# Mus musculus Rnasel 2-5A-dependent ribonuclease

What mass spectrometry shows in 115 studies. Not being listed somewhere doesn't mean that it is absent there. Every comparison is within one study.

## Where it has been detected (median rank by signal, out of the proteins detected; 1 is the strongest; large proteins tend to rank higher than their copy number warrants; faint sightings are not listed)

  colon epithelium (Mus musculus with Citrobacter rodentium)  no. 680 of 6300 (1 study)
  colon epithelial cells  no. 1200 of 5800 (4 studies, 290 to 1800)
  cortical GFP-negative cells  no. 1100 of 3900 (2 studies, 870 to 1200)
  distal colon  no. 1400 of 6000 (1 study)
  proximal colon  no. 1400 of 5900 (1 study)
  blood myeloid cells  no. 1500 of 6000 (1 study)
  preosteoclasts  no. 1600 of 5600 (1 study)
  synovial fluid cells  no. 1200 of 3100 (1 study)
  intestinal epithelial cells  no. 1900 of 7300 (1 study)
  colon  no. 1900 of 6100 (6 studies, 1200 to 3800)
  ileum  no. 1900 of 6100 (1 study)
  bone marrow  no. 2200 of 7600 (2 studies, 1500 to 2800)
  large intestine  no. 2200 of 7300 (1 study)
  colonic mucus  no. 1000 of 1500 (1 study)
  mast cells  no. 2200 of 6600 (1 study)
  subcutaneous adipose tissue  no. 2600 of 8700 (1 study)
  Hoxb8-derived neutrophils  no. 1800 of 3900 (1 study)
  bone marrow-derived macrophages  no. 2300 of 6100 (9 studies, middle half 1800 to 2500)
  lung neutrophils  no. 1800 of 4000 (2 studies, 1200 to 2500)
  bone marrow inflammatory monocytes  no. 2400 of 6700 (1 study)
  peritoneal mast cells  no. 2000 of 4700 (1 study)
  reticulocytes  no. 1600 of 2700 (1 study)
  blood basophils  no. 1800 of 3700 (1 study)
  bone marrow neutrophils  no. 2000 of 4000 (3 studies, 1300 to 2400)
  spinal cord macrophages  no. 2900 of 8400 (1 study)
  cecum  no. 2100 of 4200 (1 study)
  liver sinusoidal endothelial cells  no. 2600 of 6500 (1 study)
  inhibitory forebrain neurons  no. 2100 of 3800 (1 study)
  epididymal white adipose tissue  no. 2500 of 5500 (4 studies, 1900 to 3700)
  visceral adipose tissue  no. 2800 of 6300 (2 studies, 2600 to 3000)
  splenic red pulp macrophages  no. 2800 of 6400 (1 study)
  Ba/F3 cells  no. 2500 of 4900 (1 study)
  BV-2 cells  no. 3200 of 8100 (1 study)
  small intestine  no. 2800 of 6000 (2 studies, 2100 to 3500)
  peritoneal macrophages  no. 3100 of 6800 (1 study)
  γδT17 cells  no. 3000 of 6100 (1 study)
  jejunum  no. 3400 of 7600 (2 studies, 1900 to 5000)
  immortalized bone marrow-derived macrophages  no. 2800 of 5100 (1 study)
  naive CD4+ T cells  no. 2500 of 3800 (1 study)
  intestinal crypts  no. 2600 of 4100 (1 study)
  peritoneal exudate cells  no. 2800 of 4700 (1 study)
  intestine  no. 3600 of 7800 (2 studies)
  gonadal adipose tissue  no. 3300 of 6400 (1 study)
  spleen  no. 3700 of 8100 (7 studies, 2200 to 5300)
  glomeruli  no. 4100 of 9700 (1 study)
  AML cells  no. 3200 of 5600 (1 study)
  Hoxb8-derived macrophages  no. 3100 of 5100 (2 studies, 2900 to 3300)
  preMegE bone marrow progenitors  no. 2900 of 4200 (1 study)
  lymph node T cells  no. 3800 of 7000 (1 study)
  mammary xenograft tumor (Homo sapiens with Mus musculus)  no. 4200 of 8300 (1 study)
  lung fibroblasts  no. 3900 of 7100 (1 study)
  Th2 cells  no. 3900 of 7100 (1 study)
  gonadal white adipocytes  no. 4200 of 7600 (1 study)
  subcutaneous white adipose tissue  no. 3800 of 6100 (3 studies, 3200 to 4000)
  cultured microglia  no. 4100 of 7000 (1 study)
  CD4+ T cells  no. 4200 of 7200 (4 studies, 4000 to 4400)
  cortical neurons  no. 4600 of 8600 (1 study)
  embryo head  no. 4200 of 7400 (1 study)
  cortical astrocytes  no. 4000 of 6500 (1 study)
  CD8+ T cells  no. 4100 of 6600 (3 studies, 3000 to 4200)
  microglia  no. 4000 of 6300 (3 studies, 3700 to 4400)
  lung  no. 4200 of 6800 (6 studies, 3000 to 6300)
  B cells  no. 4400 of 7500 (1 study)
  hematopoietic progenitor cells  no. 4200 of 6600 (1 study)
  femur  no. 4000 of 6200 (1 study)
  Th17 cells  no. 4000 of 6000 (1 study)
  cytotoxic T cells  no. 4200 of 6600 (1 study)
  stomach  no. 4400 of 7100 (1 study)
  pelvis  no. 4100 of 6100 (1 study)
  N9 microglia  no. 4200 of 6300 (1 study)
  blood progenitor cells  no. 5000 of 8300 (1 study)
  liver  no. 4500 of 6700 (2 studies, 3600 to 5400)
  primary neurons  no. 5300 of 9200 (1 study)
  forearm bone  no. 4500 of 6400 (1 study)
  brown adipose tissue  no. 5300 of 7900 (1 study)
  IMG microglial cells  no. 5400 of 8100 (1 study)
  testis  no. 6400 of 9500 (2 studies, 5700 to 7200)
  brain  no. 6500 of 9400 (1 study)
  kidney  no. 7300 of 11000 (1 study)

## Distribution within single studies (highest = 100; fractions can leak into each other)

  BV-2 cells 100, cultured microglia 48, microglia 4
  large intestine 100, small intestine 95, spleen 79, bone marrow 64, down to brain 30
  fractions of neural stem cells: nucleus 100, cytosol 45, whole 39

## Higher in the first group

  Myc knockout vs control [splenic follicular B cells from mice, sorted and activated in culture with anti-IgM and IL-4 for 24 h]: 2-fold (n=3)
  TLR9 ligand added vs none, in wild-type B cells stimulated with anti-IgM and anti-CD40 [splenic CD23+ B cells from mice, purified and stimulated in vitro]: 1.3-fold (n=4)
  quizartinib (24 h) vs untreated [mouse Ba/F3 cells expressing FLT3-ITD with the insertion in the juxtamembrane domain]: 1.8-fold (n=4)
  DSS colitis day 80 vs healthy [decellularized extracellular matrix of colon from mice]: 1.6-fold (n=5)
  day 4 neutrophils vs day 0 progenitors, control cells [neutrophils differentiated from mouse Hoxb8 cells for 4 days vs mouse Hoxb8 cell-derived progenitors, before differentiation]: 5.1-fold (n=3)
  differentiated enterocyte-like state (Wnt inhibition with IWP-2) vs crypt-like state (Wnt stimulation with CHIR99021) [mini-gut organoids grown from mouse Lgr5+ intestinal stem cells in Matrigel]: 2.7-fold (n=3)
  differentiated (Wnt inhibition, IWP-2) vs crypt-like (Wnt stimulation, CHIR99021) [mini-gut organoids grown in Matrigel from mouse Lgr5+ intestinal stem cells]: 2.4-fold (n=3)
  high-fat diet vs normal chow diet [liver of mice]: 1.6-fold (n=8)

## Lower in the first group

  CD3/CD28 activation for 24 h vs non-stimulated, empty vector [primary CD4+ T cells from mice transduced with an empty vector]: 1.8-fold (n=4)
  CD3/CD28 activation for 48 h vs non-stimulated, empty vector [primary CD4+ T cells from mice transduced with an empty vector]: 2.2-fold (n=4)
  wild-type C. rodentium-attached cells (6 dpi) vs uninfected [EpCAM+ colonic epithelial cells sorted from distal colon of C57BL/6 mice]: 2.1-fold (n=3)
  CRM12 C. rodentium-attached cells (6 dpi) vs uninfected [EpCAM+ colonic epithelial cells sorted from distal colon of C57BL/6 mice]: 1.9-fold (n=3)
  LPS (24 h) vs untreated, in wild type cells [immortalized adult-derived mouse microglial (IMG) cells]: 1.5-fold (n=3)
  LPS (24 h) vs untreated, in MARCKS knockout cells [immortalized mouse macrophages with CRISPR MARCKS knockout]: 2.4-fold (n=3)
  cold (5 °C) vs thermoneutral (30 °C), 3 weeks [subcutaneous white adipose tissue of male C57BL/6J mice]: 1.9-fold (n=5)

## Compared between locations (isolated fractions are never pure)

  cTECs vs mTECs [Mus musculus]: 2.3-fold lower (n=3)
  villi vs crypts, both pair-fed [Mus musculus]: 3.1-fold higher (n=7)
  nucleus vs whole cell input [mouse neural stem cells]: 2.5-fold higher (n=4)
  nucleus vs cytosol [mouse neural stem cells]: 2.1-fold higher (n=4)
  sorted mast cells vs total peritoneal exudate cells [Mus musculus]: 2-fold higher (n=6)
  pDC vs cDC1 [Mus musculus]: quantified only in pDC (n=4)
  pDC vs cDC2 [Mus musculus]: 2.5-fold higher (n=4)